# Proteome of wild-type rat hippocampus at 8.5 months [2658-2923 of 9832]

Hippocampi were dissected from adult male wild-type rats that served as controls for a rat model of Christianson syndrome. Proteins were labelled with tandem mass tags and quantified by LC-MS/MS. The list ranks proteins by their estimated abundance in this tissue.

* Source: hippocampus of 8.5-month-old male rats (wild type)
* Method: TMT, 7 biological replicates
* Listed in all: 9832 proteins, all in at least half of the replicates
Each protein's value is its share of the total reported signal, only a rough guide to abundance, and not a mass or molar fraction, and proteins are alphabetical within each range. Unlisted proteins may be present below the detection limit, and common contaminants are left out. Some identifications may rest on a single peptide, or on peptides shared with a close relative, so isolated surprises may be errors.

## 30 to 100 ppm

| gene | protein id | name |
| --- | --- | --- |
| A2m | P06238 | Alpha-2-macroglobulin |
| Aadat | Q64602 | Kynurenine/alpha-aminoadipate aminotransferase, mitochondrial |
| Acap3 | A0A0G2K5N8 | Arf-GAP with coiled-coil, ANK repeat and PH domain-containing protein |
| Acot11 | F1LX28 | Acyl-coenzyme A thioesterase 11 |
| Acot13 | D3ZA93 | Acyl-CoA thioesterase 13 |
| Acyp2 | P35745 | Acylphosphatase-2 |
| Adcy1 | D4A3N4 | Adenylate cyclase type 1 |
| Adrm1 | Q9JMB5 | Proteasomal ubiquitin receptor ADRM1 |
| Agap1 | A0A0G2K847 | Arf-GAP with GTPase, ANK repeat and PH domain-containing protein 1 |
| Agfg2 | A0A0G2K7G2 | ArfGAP with FG repeats 2 |
| Agtpbp1 | A0A0G2JZV3 | Cytosolic carboxypeptidase 1 |
| Ahi1 | Q6DTM3 | Jouberin |
| Akap1 | D4A9M6 | A-kinase anchoring protein 1 |
| Akap10 | F1LNB3 | A-kinase anchoring protein 10 |
| Ankrd13d | D3ZUJ7 | Ankyrin repeat domain 13D |
| Ankrd17 | A0A0G2JVW3 | Ankyrin repeat domain-containing protein 17 |
| Arhgef17 | A0A0G2JXT9 | Rho guanine nucleotide exchange factor 17 |
| Arl2 | O08697 | ADP-ribosylation factor-like protein 2 |
| Arl8a | D3ZPP2 | ADP-ribosylation factor like GTPase 8A |
| Arsa | Q32KK2 | Arylsulfatase A |
| Arvcf | B4F7F3 | Splicing regulator ARVCF |
| Asl | Q4QRB8 |  |
| Asphd2 | Q5HZW3 | Aspartate beta-hydroxylase domain-containing protein 2 |
| Atat1 | A0A0G2K9K5 |  |
| Atp5mf | D3ZAF6 | ATP synthase F(0) complex subunit f, mitochondrial |
| Atp5mpl | D3Z9R8 | ATP synthase subunit ATP5MPL, mitochondrial |
| Atxn2 | F1M049 | Ataxin 2 |
| Bag2 | F1LQH9 |  |
| Bag3 | Q5U2U8 |  |
| Bles03 | Q566Q8 | UPF0696 protein C11orf68 homolog |
| Brox | Q4V8K5 | BRO1 domain-containing protein BROX |
| Bub3 | Q4FZS2 | BUB3 mitotic checkpoint protein |
| Cacnb3 | P54287 | Voltage-dependent L-type calcium channel subunit beta-3 |
| Cacnb4 | D4A055 | Voltage-dependent L-type calcium channel subunit beta-4 |
| Cadps2 | F1LWT1 | Calcium dependent secretion activator 2 |
| Carm1 | Q4AE70 | Histone-arginine methyltransferase CARM1 |
| Cbr3 | B2GV72 | Carbonyl reductase [NADPH] 3 |
| Ccdc51 | A0A0H2UHS3 | Coiled-coil domain containing 51 |
| Cdhr2 | D3ZAN2 | Cadherin-related family member 2 |
| Celsr2 | G3V8P3 | Cadherin, EGF LAG seven-pass G-type receptor 2 |
| Cfap36 | Q4V8E4 | Cilia- and flagella-associated protein 36 |
| Chmp5 | Q4QQV8 | Charged multivesicular body protein 5 |
| Ciapin1 | Q5XID1 | Anamorsin |
| Clcn3 | P51792 | H(+)/Cl(-) exchange transporter 3 |
| Cnpy2 | A0JN30 | Canopy FGF signaling regulator 2 |
| Cntfr | M0R9L2 | Ciliary neurotrophic factor receptor subunit alpha |
| Cops7a | F1MAA2 |  |
| Cops8 | Q6P4Z9 | COP9 signalosome complex subunit 8 |
| Coq8a | Q5BJQ0 | Atypical kinase COQ8A, mitochondrial |
| Coq9 | Q68FT1 | Ubiquinone biosynthesis protein COQ9, mitochondrial |
| Cox6a1 | P10818 | Cytochrome c oxidase subunit 6A1, mitochondrial |
| Cpne3 | D3ZLA3 | Copine 3 |
| Cr1l | Q63135 | Complement component receptor 1-like protein |
| Csmd2 | A0A0G2K6F2 | CUB and Sushi multiple domains 2 |
| Csnk1d | Q06486 | Casein kinase I isoform delta |
| Csnk1g3 | A0A0A0MXY3 | non-specific serine/threonine protein kinase |
| Ctps1 | B1WC02 | CTP synthase |
| Ctsa | Q6AYS3 |  |
| Dab2ip | A0A0G2JTF2 | DAB2 interacting protein |
| Dazap1 | Q4KLZ3 | DAZ-associated protein 1 |
| Dcc | F1LRN5 | Netrin receptor DCC |
| Dctn6 | D4ADD8 |  |
| Dgkd | F1M5T2 | Diacylglycerol kinase |
| Dhrs7b | Q5RJY4 | Dehydrogenase/reductase SDR family member 7B |
| Dhx36 | D4A2Z8 | ATP-dependent DNA/RNA helicase DHX36 |
| Dhx57 | A0A0G2JZH9 | RNA helicase |
| Dmwd | F1M3D2 | DM1 locus, WD repeat containing |
| Dnajb5 | A0A0G2K9H9 | DnaJ heat shock protein family (Hsp40) member B5 |
| Dnajb6 | Q6AYU3 | DnaJ homolog subfamily B member 6 |
| Eef1e1 | B2RYN3 |  |
| Eif2a | D3ZUV3 | Eukaryotic translation initiation factor 2A |
| Eipr1 | Q5PPK9 | EARP and GARP complex-interacting protein 1 |
| Entpd2 | F1M7N2 | Ectonucleoside triphosphate diphosphohydrolase 2 |
| Ergic1 | F1LU48 | Endoplasmic reticulum-Golgi intermediate compartment protein |
| Ero1a | Q8R4A1 | ERO1-like protein alpha |
| Esyt1 | Q9Z1X1 | Extended synaptotagmin-1 |
| Esyt2 | D3ZJ32 | Extended synaptotagmin-2 |
| Ethe1 | B0BNJ4 |  |
| Ewsr1 | A0A140UHY3 | EWS RNA-binding protein 1 |
| Exog | D3ZTW9 | Nuclease EXOG, mitochondrial |
| Faf2 | A0A0G2JTA0 | Fas associated factor family member 2 |
| Fam107a | F1M8H7 |  |
| Fam131b | F8WFH6 | Family with sequence similarity 131, member B |
| Fam171b | D3ZTG3 | Family with sequence similarity 171, member B |
| Fam210a | Q5XIJ4 | Protein FAM210A |
| Fam81a | D4A7T8 | Protein FAM81A |
| Fbl | P22509 | rRNA 2'-O-methyltransferase fibrillarin |
| Fgg | P02680 | Fibrinogen gamma chain |
| Fmr1 | A0A0G2JZV8 | Fragile X messenger ribonucleoprotein 1 |
| Fxr2 | B1H2A6 | Fxr2 protein |
| Galk1 | Q5RKH2 | Galactokinase |
| Gbe1 | A0A096MIX1 |  |
| Gbf1 | F1M8X9 | Golgi brefeldin A resistant guanine nucleotide exchange factor 1 |
| Gigyf2 | A0A096MJI4 | GRB10 interacting GYF protein 2 |
| Glrx | Q9ESH6 | Glutaredoxin-1 |
| Glrx5 | D4ADD7 | Glutaredoxin-related protein 5, mitochondrial |
| Gmppb | D4A746 |  |
| Gnb4 | O35353 | Guanine nucleotide-binding protein subunit beta-4 |
| Gng13 | G3V8Y0 | G protein subunit gamma 13 |
| Golga2 | A0A0G2K977 | Golgin A2 |
| Grik2 | P42260 | Glutamate receptor ionotropic, kainate 2 |
| Gss | P46413 | Glutathione synthetase |
| Hace1 | D3ZBM7 | E3 ubiquitin-protein ligase HACE1 |
| Hdac1 | Q4QQW4 | Histone deacetylase 1 |
| Hdac11 | B2GUW3 | Histone deacetylase 11 |
| Hpcal1 | P62749 | Hippocalcin-like protein 1 |
| Htra2 | B0BNB9 | Serine protease HTRA2, mitochondrial |
| Ifi47 | F1MAC0 |  |
| Igbp1 | O08836 | Immunoglobulin-binding protein 1 |
| Insr | T2CB11 | Tyrosine-protein kinase receptor |
| Iqgap1 | G3V7Q7 |  |
| Itgam | G3V8L7 | Integrin subunit alpha D |
| Izumo3 | D3ZRD5 | IZUMO family member 3 |
| Jakmip3 | D3ZXX4 | Janus kinase and microtubule interacting protein 3 |
| Jph1 | D3ZQ55 | Junctophilin |
| Kcna1 | P10499 | Potassium voltage-gated channel subfamily A member 1 |
| Klhl22 | A0A0G2KA06 | Kelch-like family member 22 |
| L2hgdh | D3ZVS2 | L-2-hydroxyglutarate dehydrogenase, mitochondrial |
| Lgals1 | P11762 | Galectin-1 |
| Lhpp | Q5I0D5 | Phospholysine phosphohistidine inorganic pyrophosphate phosphatase |
| Lrrc8d | A0A0H2UHA3 | Volume-regulated anion channel subunit LRRC8D |
| Macrod1 | Q8K4G6 | ADP-ribose glycohydrolase MACROD1 |
| Magi3 | Q9JK71 | Membrane-associated guanylate kinase, WW and PDZ domain-containing protein 3 |
| Maip1 | Q6AY04 | m-AAA protease-interacting protein 1, mitochondrial |
| Map6d1 | D3ZT16 |  |
| Marcksl1 | Q9EPH2 | MARCKS-related protein |
| Mast1 | Q810W7 | Microtubule-associated serine/threonine-protein kinase 1 |
| Matk | P41243 | Megakaryocyte-associated tyrosine-protein kinase |
| Mertk | P57097 | Tyrosine-protein kinase Mer |
| Mical1 | D3ZBP4 | [F-actin]-monooxygenase MICAL1 |
| Mien1 | D3ZSU7 | Migration and invasion enhancer 1 |
| Mlycd | Q920F5 | Malonyl-CoA decarboxylase, mitochondrial |
| Mpc1 | P63031 | Mitochondrial pyruvate carrier 1 |
| Mrps22 | Q0D2L2 | Mitochondrial ribosomal protein S22 |
| Mtmr9 | Q5XIN4 |  |
| Mtres1 | M0R7R2 | Mitochondrial transcription rescue factor 1 |
| Myg1 | Q641W2 | MYG1 exonuclease |
| Myo1e | Q63356 | Unconventional myosin-Ie |
| Naa25 | A0A0G2K9Q3 | N(alpha)-acetyltransferase 25, NatB auxiliary subunit |
| Naca | M0R9L0 | Nascent polypeptide associated complex subunit alpha |
| Naga | Q66H12 | Alpha-N-acetylgalactosaminidase |
| Napepld | Q769K2 | N-acyl-phosphatidylethanolamine-hydrolyzing phospholipase D |
| Ncoa5 | D3ZEI6 | Nuclear receptor coactivator 5 |
| Nherf2 | G3V6D9 | Na(+)/H(+) exchange regulatory cofactor NHE-RF |
| Nid2 | B5DFC9 | Nidogen-2 |
| Nop58 | Q9QZ86 | Nucleolar protein 58 |
| Nrp1 | Q9QWJ9 | Neuropilin-1 |
| Nudcd1 | F7F163 |  |
| Nup98 | P49793 | Nuclear pore complex protein Nup98-Nup96 |
| Otud7b | D3ZH40 |  |
| Oxsr1 | D3ZUC9 | Serine/threonine-protein kinase OSR1 |
| Pabpn1 | G3V7Z8 | Polyadenylate-binding protein 2 |
| Pam16 | D3ZZV1 | Presequence translocase associated motor 16 |
| Pars2 | Q5M7W7 | Probable proline--tRNA ligase, mitochondrial |
| Pbxip1 | A2VD12 | Pre-B-cell leukemia transcription factor-interacting protein 1 |
| Pdzd8 | D3ZXY2 | PDZ domain-containing protein 8 |
| Peak1 | D4A563 | Inactive tyrosine-protein kinase PEAK1 |
| Pecr | A0A0G2JVG4 | Peroxisomal trans-2-enoyl-CoA reductase |
| Pfdn4 | M0R5N4 | Prefoldin subunit 4 |
| Phldb1 | A0A0G2JV32 | Pleckstrin homology-like domain family B member 1 |
| Pik3r1 | F1LNG5 |  |
| Plcb3 | Q45QJ4 | 1-phosphatidylinositol 4,5-bisphosphate phosphodiesterase |
| Plekhg5 | A0A0G2K1M4 | Pleckstrin homology and RhoGEF domain containing G5 |
| Plekho2 | D3Z9K4 | Pleckstrin homology domain containing O2 |
| Plpp3 | P97544 | Phospholipid phosphatase 3 |
| Plxnc1 | D4A7M0 | Plexin-C1 |
| Pmch | P14200 | Pro-MCH |
| Polr2b | G3V8Y5 | DNA-directed RNA polymerase subunit beta |
| Ppif | P29117 | Peptidyl-prolyl cis-trans isomerase F, mitochondrial |
| Ppip5k1 | F1LSW6 | Inositol hexakisphosphate and diphosphoinositol-pentakisphosphate kinase |
| Ppp1cb | P62142 | Serine/threonine-protein phosphatase PP1-beta catalytic subunit |
| Ppp1r14a | Q99MC0 | Protein phosphatase 1 regulatory subunit 14A |
| Ppp1r1b | Q6J4I0 | Protein phosphatase 1 regulatory subunit 1B |
| Ppp6r2 | F1M6T6 | Protein phosphatase 6, regulatory subunit 2 |
| Prpf4b | A0A0G2K249 | Serine/threonine-protein kinase PRP4 homolog |
| Prpf6 | A1A5S1 | Pre-mRNA-processing factor 6 |
| Prtfdc1 | B2RYS6 |  |
| Prune2 | Q5BJR4 | Protein prune homolog 2 |
| Psmf1 | Q5XIU5 | Proteasome inhibitor PI31 subunit |
| Ptcd3 | A0A0G2JU15 | Small ribosomal subunit protein mS39 |
| Ptma | P06302 | Prothymosin alpha |
| Ptp4a2 | Q6P9X4 | Protein tyrosine phosphatase type IVA 2 |
| Ptpn1 | P20417 | Tyrosine-protein phosphatase non-receptor type 1 |
| Ptprn | Q63259 | Receptor-type tyrosine-protein phosphatase-like N |
| Pum2 | D3ZQL8 | Pumilio RNA-binding family member 2 |
| Rab11fip2 | D3ZD48 | Rab11 family-interacting protein 2 |
| Rab15 | P35289 | Ras-related protein Rab-15 |
| Rab23 | D3ZRM5 | Ras-related protein Rab-23 |
| Rab4a | P05714 | Ras-related protein Rab-4A |
| Rab5a | M0RC99 | Ras-related protein Rab-5A |
| Rabgap1l | D3ZKH6 | RAB GTPase activating protein 1-like |
| Rabggtb | F1LSM6 | Geranylgeranyl transferase type-2 subunit beta |
| Rbmxrtl | P84586 | RNA-binding motif protein, X chromosome retrogene-like |
| Rcan1 | Q6IN33 | Calcipressin-1 |
| Rdh13 | D3ZFR9 | NADP-retinol dehydrogenase |
| Rpl36 | A0A140TAI6 |  |
| Rufy1 | F1LR42 | RUN and FYVE domain-containing protein 1 |
| S100a16 | B0BMX3 |  |
| Sarnp | Q498U4 | SAP domain-containing ribonucleoprotein |
| Scfd2 | Q5U2R9 | Sec1 family domain containing 2 |
| Scg5 | P27682 | Neuroendocrine protein 7B2 |
| Scrib | D3ZWS0 | Protein scribble homolog |
| Sdsl | A0A6N3IN21 | Serine dehydratase-like |
| Sel1l | G3V9D3 | SEL1L adaptor subunit of SYVN1 ubiquitin ligase |
| Sema4d | D3ZYR4 | Semaphorin 4D |
| Serpinb9 | Q6AYF8 |  |
| Serpine2 | G3V7Z4 | Serpin family E member 2 |
| Serpinh1 | Q5RJR9 |  |
| Sirt3 | C6ZII9 | NAD-dependent protein deacetylase |
| Skic8 | Q4V7A0 | Superkiller complex protein 8 |
| Slc20a1 | Q9JJP0 | Sodium-dependent phosphate transporter 1 |
| Slc25a46 | Q5EB62 | Mitochondrial outer membrane protein SLC25A46 |
| Slc25a51 | Q52KK3 | Mitochondrial nicotinamide adenine dinucleotide transporter SLC25A51 |
| Slc39a10 | D4A517 | Solute carrier family 39 member 10 |
| Slc6a9 | P28572 | Sodium- and chloride-dependent glycine transporter 1 |
| Slc9a1 | P26431 | Sodium/hydrogen exchanger 1 |
| Slirp | D4A4W6 | SRA stem-loop-interacting RNA-binding protein, mitochondrial |
| Smcr8 | D3ZJR6 | SMCR8-C9orf72 complex subunit |
| Smpdl3b | Q4V7D9 | Acid sphingomyelinase-like phosphodiesterase |
| Snrpd3 | M0R907 | Small nuclear ribonucleoprotein Sm D3 |
| Snw1 | D4A8G7 | SNW domain-containing protein 1 |
| Srm | Q99MI5 | Spermidine synthase |
| Srsf10 | Q4KM38 | Serine/arginine-rich splicing factor 10 |
| Srsf2 | Q6PDU1 | Serine/arginine-rich splicing factor 2 |
| Srsf5 | Q09167 | Serine/arginine-rich splicing factor 5 |
| Stat3 | P52631 | Signal transducer and activator of transcription 3 |
| Stx6 | Q63635 | Syntaxin-6 |
| Sult1d1 | A0A0G2K291 |  |
| Surf4 | Q7TP91 | Surfeit locus protein 1 |
| Syt2 | P29101 | Synaptotagmin-2 |
| Tacc1 | A0A0G2K9K2 | Transforming, acidic coiled-coil containing protein 1 |
| Taco1 | B2RYT9 | Translational activator of cytochrome c oxidase 1 |
| Tars3 | Q5XI17 | threonine--tRNA ligase |
| Tbc1d15 | F7EZ89 | TBC1 domain family, member 15 |
| Tbc1d17 | B1H264 |  |
| Tbcc | B2GUZ7 | Tubulin folding cofactor C |
| Tbrg4 | Q5M9G9 | FAST kinase domain-containing protein 4 |
| Timm8b | P62078 | Mitochondrial import inner membrane translocase subunit Tim8 B |
| Tm9sf3 | D3ZUD8 | Transmembrane 9 superfamily member |
| Tmem132b | A0A0G2K3D9 | Transmembrane protein 132B |
| Tmsb15b2 | P97563 | Thymosin beta |
| Tmt1a | Q3KRE2 | Thiol methyltransferase 1A |
| Tmx2 | Q5XIK2 | Thioredoxin-related transmembrane protein 2 |
| Tmx4 | G3V912 | Thioredoxin-related transmembrane protein 4 |
| Tnfaip8l3 | F1LX20 | TNF alpha induced protein 8 like 3 |
| Tns1 | F1LN42 | Tensin 1 |
| Tomm5 | A0A1B0GWY3 |  |
| Trappc5 | B0BNE3 | Trafficking protein particle complex subunit 5 |
| Trpv2 | Q9WUD2 | Transient receptor potential cation channel subfamily V member 2 |
| Tsr2 | G3V6B8 |  |
| Tubg1 | P83888 | Tubulin gamma-1 chain |
| U2surp | D4A4B4 | U2 snRNP-associated SURP domain containing |
| Ubfd1 | G3V8E4 | Ubiquitin family domain containing 1 |
| Ubtf | P25977 | Nucleolar transcription factor 1 |
| Ubxn4 | Q5HZY0 | UBX domain-containing protein 4 |
| Ufsp2 | Q5XIB4 | Ufm1-specific protease 2 |
| Uqcc1 | Q32Q54 | Ubiquinol-cytochrome c reductase complex assembly factor 1 |
| Usp19 | A0A0G2JVN4 | ubiquitinyl hydrolase 1 |
| Usp31 | A0A0G2K2V3 |  |
| Vamp7 | Q9JHW5 | Vesicle-associated membrane protein 7 |
| Vps39 | E9PT04 | VPS39 subunit of HOPS complex |
| Vps41 | D3ZVH6 | Vacuolar protein sorting-associated protein 41 homolog |
| Vti1a | F1LT41 | Vesicle transport through interaction with t-SNAREs 1A |
| Wipf2 | D3ZUD3 | WAS/WASL interacting protein family, member 2 |
| Ythdf1 | Q4V8J6 | YTH domain-containing family protein |
| Zyg11b | F1M8P2 | Zyg-11 family member B, cell cycle regulator |